**Cupriavidus metallidurans glmU (Bifunctional protein GlmU)**

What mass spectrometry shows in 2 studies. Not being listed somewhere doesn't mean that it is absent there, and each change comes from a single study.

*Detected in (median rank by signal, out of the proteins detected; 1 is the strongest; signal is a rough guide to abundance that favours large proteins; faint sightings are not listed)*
- cultured cells [no. 390 of 1900 (2 studies, 260 to 520)]

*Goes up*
- copper ions (2 days) vs untreated — Cupriavidus metallidurans CH34 cells in mineral water — 2.9x (n=3)
- copper ions (3 days) vs untreated — Cupriavidus metallidurans CH34 cells in mineral water — 3x (n=3)
- copper ions (4 days) vs untreated — Cupriavidus metallidurans CH34 cells in mineral water — 3x (n=3)